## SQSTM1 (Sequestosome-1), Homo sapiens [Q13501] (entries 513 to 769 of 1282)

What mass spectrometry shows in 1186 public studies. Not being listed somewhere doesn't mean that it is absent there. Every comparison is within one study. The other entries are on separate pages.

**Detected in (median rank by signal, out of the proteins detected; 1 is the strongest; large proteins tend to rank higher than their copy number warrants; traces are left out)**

• HaCaT cells (Homo sapiens with Human alphaherpesvirus 1) | rank 2500 of 5800 (1 study)
• GP2d cells | rank 2600 of 6200 (1 study)
• neutrophils | rank 2400 of 5000 (1 study)
• SW620 cells | rank 2400 of 5000 (4 studies, 1200 to 3100)
• left atrium | rank 2500 of 5300 (1 study)
• transplanted colon organoids | rank 2300 of 4700 (1 study)
• HEL cells | rank 2500 of 5500 (1 study)
• KG-1a cells | rank 2600 of 6000 (1 study)
• left ventricle | rank 2500 of 5600 (4 studies, 2100 to 2600)
• CA1 region of hippocampus | rank 2500 of 5300 (1 study)
• right atrium | rank 2500 of 5200 (2 studies, 2100 to 2800)
• QH cells | rank 2000 of 3500 (1 study)
• IGROV1 cells | rank 2400 of 5200 (1 study)
• MEG-01 cells | rank 2900 of 7300 (2 studies, 2400 to 3400)
• skeletal muscle fibers | rank 1700 of 2400 (3 studies, 1000 to 2000)
• WI-38 cells | rank 1700 of 2500 (1 study)
• iPSC-derived microglia | rank 2400 of 4800 (4 studies, 1200 to 3500)
• substantia nigra | rank 2400 of 5000 (2 studies, 1800 to 3100)
• bone marrow mesenchymal stromal cells | rank 2400 of 4800 (2 studies, 2200 to 2500)
• lung adenocarcinoma cells | rank 2900 of 7100 (2 studies, 2400 to 3400)
• colorectal tumor | rank 2700 of 6100 (3 studies, 2300 to 3600)
• RD cells (Homo sapiens with Enterovirus A71) | rank 1800 of 2600 (1 study)
• hESC-derived organoids | rank 2900 of 7200 (1 study)
• cortical organoids | rank 2600 of 5500 (2 studies, 2400 to 2700)
• neuroblastoma cells | rank 2100 of 3800 (1 study)
• cartilage chondrocytes | rank 1900 of 3100 (1 study)
• right atrial appendage | rank 2200 of 3900 (1 study)
• muscle-tendon tissue | rank 1900 of 3000 (1 study)
• BEAS-2B cells | rank 2500 of 5100 (2 studies, 1200 to 3900)
• induced regulatory T cells | rank 2100 of 3500 (1 study)
• cervical squamous cell carcinoma cells | rank 2800 of 6300 (1 study)
• iPSC-derived endothelial cells | rank 2900 of 6700 (1 study)
• peripheral blood leukemia cells | rank 2600 of 5600 (3 studies, 2400 to 2900)
• pancreatic neuroendocrine neoplasm | rank 2900 of 7000 (1 study)
• SiHa cells (Homo sapiens with Human papillomavirus type 16) | rank 2200 of 3900 (1 study)
• OCI-AML2 cells | rank 2700 of 6100 (1 study)
• NCI-H838 cells | rank 2000 of 3100 (1 study)
• placental villi | rank 2000 of 3200 (1 study)
• entorhinal cortex | rank 2500 of 4800 (1 study)
• pancreatic tumor epithelium | rank 2000 of 3200 (1 study)
• ARPE-19 cells | rank 2900 of 6600 (2 studies, 2800 to 3000)
• Hs 578T cells | rank 2800 of 5800 (1 study)
• pancreas | rank 2900 of 6200 (3 studies, 2700 to 3800)
• HFFF2 cells (Homo sapiens with Human betaherpesvirus 5) | rank 3000 of 6800 (1 study)
• colon submucosa/wall | rank 2000 of 3000 (1 study)
• CD34+ hematopoietic stem/progenitor cells | rank 3100 of 7000 (1 study)
• acute myeloid leukemia cells | rank 2400 of 4300 (1 study)
• cancer cell lines | rank 3100 of 6900 (2 studies, 2900 to 3300)
• lentoid bodies | rank 3500 of 8700 (1 study)
• monocytes (Homo sapiens with Zika virus) | rank 2000 of 2800 (1 study)
• MCF7 and T47D cells | rank 3200 of 7400 (1 study)
• colon goblet cells | rank 3100 of 6800 (1 study)
• neuroepithelial stem cells | rank 2100 of 3200 (1 study)
• placental villi (Homo sapiens with Zika virus) | rank 2100 of 3200 (1 study)
• myocardium | rank 2900 of 6000 (1 study)
• bone marrow plasma cells | rank 2600 of 4900 (2 studies, 1800 to 3500)
• MOLT-16 cells | rank 2200 of 3400 (1 study)
• VCaP cells | rank 3000 of 6300 (2 studies, 2000 to 3900)
• 2-cell embryo | rank 2900 of 6100 (1 study)
• MEL202 R625G-DEG cells | rank 3400 of 7900 (1 study)
• mammary xenograft tumor (Homo sapiens with Mus musculus) | rank 3400 of 8100 (1 study)
• frontal cortex | rank 2300 of 3700 (3 studies, 2300 to 4200)
• EOL-1 cells | rank 2900 of 5900 (1 study)
• CD8+ CAR-T cells | rank 3000 of 6400 (1 study)
• TT cells | rank 3400 of 8100 (1 study)
• hepatocyte-like cells | rank 2200 of 3300 (1 study)
• colon mucosa | rank 2600 of 4600 (2 studies, 2300 to 2900)
• jejunal enteroids | rank 3200 of 6700 (1 study)
• pancreatic tumor | rank 3400 of 7600 (3 studies, 1700 to 4400)
• LNCaP AI cells | rank 3200 of 6700 (1 study)
• glioblastoma tumor | rank 2200 of 3100 (1 study)
• T cells | rank 2500 of 4000 (5 studies, 1400 to 2600)
• 143B cells | rank 2600 of 4500 (1 study)
• hepatic progenitor cells | rank 2300 of 3400 (1 study)
• kidney cortex | rank 3100 of 6200 (1 study)
• SH-SY5Y cells | rank 3400 of 7500 (9 studies, middle half 2200 to 3700)
• A2780 cells | rank 3400 of 7600 (2 studies, 3300 to 3600)
• nasal epithelium ALI culture | rank 2600 of 4300 (1 study)
• OCI-AML3 cells | rank 3100 of 6000 (1 study)
• OPM-2 cells | rank 3600 of 8100 (1 study)
• RERF-LC-KJ cells | rank 2300 of 3300 (1 study)
• Huh7 xenograft tumor (Homo sapiens with Mus musculus) | rank 2600 of 4400 (1 study)
• heart | rank 2600 of 4300 (2 studies, 2500 to 2700)
• blood platelets | rank 2600 of 4100 (1 study)
• MDA-MB-231-LM2 cells | rank 3000 of 5600 (1 study)
• hippocampus | rank 2800 of 4800 (3 studies, 1300 to 3300)
• AGS cells | rank 2900 of 5300 (3 studies, 1500 to 3200)
• high-grade glioma | rank 2800 of 4600 (1 study)
• temporal lobe | rank 2500 of 3800 (1 study)
• intestinal organoid monolayers (Homo sapiens with microbial community) | rank 3300 of 6300 (1 study)
• iPSC-derived midbrain dopaminergic neurons | rank 3400 of 6800 (2 studies, 2200 to 4500)
• trophectoderm-like cells | rank 3800 of 8600 (1 study)
• AML blasts | rank 2900 of 5000 (1 study)
• skin | rank 3000 of 5400 (1 study)
• leukemic stem/progenitor cells | rank 3700 of 7800 (1 study)
• aortic smooth muscle cells | rank 3000 of 5300 (1 study)
• CCRF-CEM cells | rank 2500 of 3600 (1 study)
• peripheral blood mononuclear cells | rank 3200 of 5900 (2 studies, 3100 to 3300)
• pancreatic duct-like organoids | rank 3000 of 5200 (2 studies, 2900 to 3100)
• urinary bladder | rank 2800 of 4600 (1 study)
• naive pluripotent stem cells | rank 2700 of 4300 (1 study)
• brain | rank 3200 of 5700 (2 studies, 3100 to 3200)
• HEL92.1.7 cells | rank 3200 of 5800 (1 study)
• T2 cells | rank 2900 of 4700 (1 study)
• premotor cortex | rank 2600 of 3700 (1 study)
• neural progenitor cells | rank 3700 of 7500 (2 studies, 3600 to 3700)
• carotid atherosclerotic plaque | rank 2800 of 4400 (1 study)
• cardiac organoids | rank 3400 of 6600 (1 study)
• temporal cortex | rank 2900 of 4800 (2 studies, 2700 to 3100)
• blood neutrophils | rank 2800 of 4300 (5 studies, 1500 to 2900)
• patient-derived tumoroids | rank 3500 of 6600 (1 study)
• giant cell tumor of bone cells | rank 3600 of 7000 (1 study)
• BE(2)-C cells | rank 3700 of 7400 (1 study)
• N/TERT-1 keratinocytes | rank 3600 of 6900 (1 study)
• Jurkat cells | rank 3800 of 7500 (7 studies, 2800 to 5100)
• HEK293A cells | rank 2900 of 4400 (1 study)
• jejunal enterocytes | rank 3500 of 6200 (1 study)
• retina | rank 2800 of 4100 (2 studies, 1400 to 4200)
• iPSC-derived cardiomyocyte differentiation culture | rank 2900 of 4400 (1 study)
• craniopharyngioma | rank 3200 of 5300 (1 study)
• thoracic aorta | rank 3700 of 6800 (1 study)
• skull bone marrow | rank 3000 of 4300 (1 study)
• SET-2 cells | rank 3500 of 5900 (1 study)
• stem cell-derived cerebral organoids | rank 3400 of 5600 (1 study)
• metastatic pancreatic ductal adenocarcinoma tumor | rank 3800 of 7000 (1 study)
• jejunal mucosa | rank 3700 of 6400 (1 study)
• colon | rank 3200 of 4800 (3 studies, 2700 to 3200)
• breast | rank 3800 of 6600 (2 studies, 2600 to 5000)
• LUHMES cells | rank 3200 of 4700 (2 studies, 2400 to 4000)
• KURAMOCHI cells | rank 3300 of 5100 (1 study)
• THP-1 macrophages (Homo sapiens with Vaccinia virus) | rank 4000 of 7200 (1 study)
• induced neurons | rank 4400 of 8700 (2 studies, 4300 to 4600)
• stem cell-derived islets | rank 3300 of 4700 (1 study)
• cerebral cortex | rank 3800 of 6200 (2 studies, 3700 to 3800)
• embryoid bodies | rank 4100 of 7200 (1 study)
• differentiated neural progenitor cells | rank 3700 of 5900 (1 study)
• NALM-6 cells | rank 4400 of 8100 (1 study)
• midbrain organoids | rank 3900 of 6300 (1 study)
• iPSC-derived astrocytes (Homo sapiens with JC polyomavirus) | rank 4300 of 7600 (1 study)
• iPSC-derived neurons | rank 4100 of 6900 (5 studies, 1600 to 5600)
• osteosarcoma cells | rank 4200 of 7100 (1 study)
• NCI-H23 cells | rank 3900 of 6100 (2 studies, 2400 to 5400)
• SK-N-BE(2) cells | rank 4000 of 6600 (2 studies, 3500 to 4500)
• synovial membrane | rank 4200 of 7000 (1 study)
• KM12C cells | rank 4200 of 6800 (1 study)
• skin tumor | rank 4100 of 6500 (1 study)
• GSC456 glioblastoma stem cells | rank 4300 of 7000 (1 study)
• enteroids | rank 4100 of 6300 (1 study)
• mesangial cells | rank 4300 of 6800 (1 study)
• mobilized peripheral blood CD34+ cells | rank 4800 of 8300 (1 study)
• prefrontal cortex | rank 4800 of 8500 (1 study)
• placenta barrier model | rank 4400 of 7000 (1 study)
• iPSC-derived midbrain progenitor cells | rank 4300 of 6700 (1 study)
• T-ALL cells | rank 4600 of 7500 (1 study)
• medulloblastoma | rank 4600 of 7700 (2 studies, 3900 to 5400)
• prostate cancer organoids | rank 4500 of 7100 (1 study)
• NCI-H1568 cells | rank 4600 of 7200 (1 study)
• iPSC-derived cardiac cells | rank 4600 of 6800 (1 study)
• neural stem cells | rank 5200 of 8400 (2 studies, 3800 to 6700)
• Flp-In T-REx 293 cells | rank 5300 of 8300 (1 study)
• medulloblastoma tumor | rank 5500 of 8300 (1 study)
• Merkel cell carcinoma xenograft tumor (Homo sapiens with Mus musculus) | rank 7000 of 11000 (1 study)

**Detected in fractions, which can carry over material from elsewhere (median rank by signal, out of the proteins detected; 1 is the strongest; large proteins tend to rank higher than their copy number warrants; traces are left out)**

• A549 cells, late endosomes (Homo sapiens with Influenza A virus) | rank 53 of 7200 (1 study)
• A549 cells, early endosomes (Homo sapiens with Influenza A virus) | rank 120 of 7400 (1 study)
• MRC-5 cells, membranes | rank 77 of 2800 (1 study)
• IMR-90 cells, insoluble fraction | rank 140 of 7300 (1 study)
• myoblasts, membranes | rank 110 of 3000 (1 study)
• frontal cortex, sarkosyl-insoluble fraction | rank 110 of 2100 (1 study)
• vascular smooth muscle cells, extracellular vesicles | rank 170 of 3900 (1 study)
• H1299 cells, nuclear inclusions | rank 160 of 3300 (1 study)
• dermal fibroblasts, extracellular matrix | rank 130 of 1400 (1 study)
• J82 cells, extracellular matrix | rank 87 of 430 (1 study)
• MDA-MB-231 cells, membranes | rank 290 of 4300 (1 study)
• K562 cells, lysosomal insoluble fraction | rank 300 of 3600 (1 study)
• MDA-MB-231 cells, nucleus | rank 340 of 4600 (1 study)
• melanoma cells, 40S ribosomal subunits | rank 120 of 460 (1 study)
• BxPC-3 cells, extracellular vesicles (Homo sapiens with Rattus norvegicus) | rank 190 of 960 (1 study)
• LoVo cells, extracellular vesicles | rank 270 of 2000 (1 study)
• BxPC-3 cells, extracellular vesicles | rank 390 of 3600 (2 studies, 180 to 610)
• virions (Zaire ebolavirus with Homo sapiens) | rank 380 of 3300 (1 study)
• PC-3 cells, extracellular vesicles | rank 200 of 830 (2 studies, 170 to 220)
• SW480 cells, extracellular vesicles | rank 310 of 2000 (1 study)
• MDA-MB-231 cells, extracellular vesicles | rank 310 of 1800 (4 studies, 170 to 430)
• A549 cells, culture medium | rank 410 of 2900 (2 studies, 380 to 440)
• Huh7 cells, polysomes | rank 240 of 990 (1 study)
• JEG-3 cells, extracellular vesicles | rank 310 of 1600 (1 study)
• MHCC97L cells, culture medium | rank 260 of 1100 (1 study)
• JEG-3 cells, extracellular vesicles (Homo sapiens with Zika virus) | rank 330 of 1600 (1 study)
• ARPE-19 cells, late endosomes | rank 420 of 2400 (1 study)
• U2OS cells, SDS-insoluble fraction | rank 270 of 1000 (1 study)
• foreskin fibroblasts, nucleus | rank 600 of 4500 (1 study)
• MDA-MB-231 cells, cytosol | rank 590 of 4200 (1 study)
• pancreatic cancer stem cells, culture medium | rank 340 of 1400 (1 study)
• fibroblasts, cytosol | rank 720 of 6100 (1 study)
• HCT116 cells, extracellular vesicles | rank 400 of 1800 (1 study)
• HT-29 cells, extracellular vesicles | rank 450 of 2300 (1 study)
• U2OS cells, microtubule-enriched residue | rank 500 of 2800 (1 study)
• engineered vascular tissue, ECM-enriched extract (guanidine) | rank 850 of 7800 (1 study)
• SHEP21N cells, membranes | rank 590 of 3200 (1 study)
• HEK293 cells, polysome fractions 11-20 | rank 500 of 2300 (1 study)
• glioblastoma cells, mitochondria-associated membranes | rank 920 of 7500 (1 study)
• fibroblasts, cytosol (Homo sapiens with Murine respirovirus) | rank 820 of 5900 (1 study)
• IMR-90 cells, soluble fraction | rank 920 of 7100 (1 study)
• HEK293 cells, polysome fractions 9-10 | rank 590 of 2900 (1 study)
• pancreatic cancer cell lines, cell surface | rank 660 of 3600 (1 study)
• ARPE-19 cells, extracellular vesicles | rank 460 of 1700 (1 study)
• SK-N-AS cells, plasma membrane | rank 760 of 4400 (1 study)
• rhabdomyosarcoma cells, membranes | rank 770 of 4500 (1 study)
• ARPE-19 cells, early endosomes | rank 600 of 2600 (1 study)
• Caco-2 cells, extracellular vesicles | rank 500 of 1700 (1 study)
• HEK293T cells, lysosomes | rank 660 of 2700 (1 study)
• HCT116 cells, membranes | rank 820 of 3800 (1 study)
• NB-EBC1 cells, plasma membrane | rank 990 of 5000 (1 study)
• DOK cells, migrasomes | rank 670 of 2300 (1 study)
• MDA-MB-231 cells, culture medium | rank 750 of 2700 (1 study)
• engineered vascular tissue, soluble extract | rank 1300 of 8100 (1 study)
• BEAS-2B cells, cytoplasm | rank 940 of 3800 (1 study)
• RPMI 8226 cells, cell surface | rank 890 of 3400 (1 study)
• HCT116 cells, mitochondria | rank 800 of 2700 (1 study)
• AMO-1 cells, cell surface | rank 920 of 3300 (1 study)
• retinal pigment epithelium, mitochondria-enriched fraction | rank 1000 of 4100 (1 study)
• K562 cells, mitochondria | rank 910 of 3100 (1 study)
• neuroblastoma xenograft, plasma membrane | rank 1200 of 4300 (1 study)
• foreskin fibroblasts, cytoplasm | rank 1400 of 5900 (1 study)
• iPSC-derived cardiac fibroblast matrix, decellularized extracellular matrix | rank 1600 of 5700 (1 study)

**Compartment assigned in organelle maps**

• cytosol | U2OS cells, A549 cells
• plasma membrane (UniProt gives cytoplasmic vesicle and autophagosome) | THP-1 cells

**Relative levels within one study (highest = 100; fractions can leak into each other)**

• pleura cancer cell lines 100, pancreas cancer cell lines 49, autonomic ganglia cancer cell lines 43, ovary cancer cell lines 41, down to bone cancer cell lines 16
• hCMEC/D3 cells plasma membrane 100, hCMEC/D3 cells crude membranes 83, HBMEC/ciB cells plasma membrane 61, HBMEC/ciB cells crude membranes 47
• BT-549 cells 100, HCC1937 cells 95, HCC1187 cells 28, LCC2 cells 26, down to MCF7 cells 19
• HCC38 cells 100, BT-20 cells 39, MDA-MB-157 cells 29, CAL-51 cells 28, down to T47D cells 18
• BT-549 cells 100, HCC1937 cells 97, MDA-MB-231 cells 47, MDA-MB-468 cells 45, down to HCC2157 cells 20
• hepatic stellate cells 100, liver sinusoidal endothelial cells 30, hepatocytes 22, Kupffer cells 15
• foreskin fibroblasts 100, embryoid bodies 28, induced pluripotent stem cells 28
• HT-29 cells 100, RKO cells 54, induced pluripotent stem cells 31
• foreskin fibroblasts 100, embryonic stem cells 60, embryoid bodies 40
• EBV B lymphoblastoid cells cell surface 100, TOM-1 cells cell surface 35, BV-173 cells cell surface 28, SUP-B15 cells cell surface 27, down to BEL-1 cells cell surface 7
• ML-2 cells 100, U-937 cells 69, Mono-Mac-6 cells 62, MM6 cells 54, down to SET-2 cells 11
• SK-MEL-3 cells 100, SH-4 cells 7, G-361 cells 5, SK-MEL-1 cells 5, down to RPMI-7951 cells 2
• NALL-1 cells 100, COG-LL-356h cells 79, MN-60 cells 73, CCRF-SB cells 68, down to MOLT-4 cells 18
• SU.86.86 cells 100, KYSE-270 cells 12, COR-L24 cells 7, TT cells 6
• AsPC-1 cells 100, PL45 cells 72, Hs 766T cells 53, MIA PaCa-2 cells 25
• foreskin fibroblasts 100, 2102Ep cells 35, embryonic stem cells 5
• NUGC cells 100, HFE cells 10, MKN cells 7
• CAL-33 cells 100, SK-N-AS cells 59, HEK293T cells 21, Jurkat cells 9
• RPE1 cells 100, HCT116 cells 49, U2OS cells 38, HEK293T cells 19
• HuH-1 cells 100, PLC/PRF/5 cells 76, HuH-6 cells 36, SNU-387 cells 23, down to HepG2 cells 7
• SK-MEL-2 cells 100, LPS141 cells 88, A431 cells 70, BLM cells 41, down to Jurkat cells 8
• U266 cells extracellular vesicles 100, MM.1S cells extracellular vesicles 10, H929 cells extracellular vesicles 1
• AsPC-1 cells 100, Panc 10.05 cells 54, HPAC cells 46, SW1990 cells 34, down to MIA PaCa-2 cells 16
• GAMG cells 100, A549 cells 87, RKO cells 68, LNCaP cells 43, down to Jurkat cells 2
• HuH-1 cells 100, PLC/PRF/5 cells 76, Huh-6 cells 35, SNU-387 cells 23, down to HepG2 cells 7
• NCI-H1437 cells culture medium 100, NCI-H1975 cells culture medium 52, NCI-H23 cells culture medium 12
• GIN31 cells 100, GIN8 cells 35, GIN28 cells 27, astrocytes 15
• GIN31 cells membranes 100, GIN8 cells membranes 98, GIN28 cells membranes 61, astrocytes membranes 34
• PANC-1 cells 100, PANC-1 and stellate cell co-culture 71
• PANC-1 cells 100, PANC-1 and stellate cell co-culture 76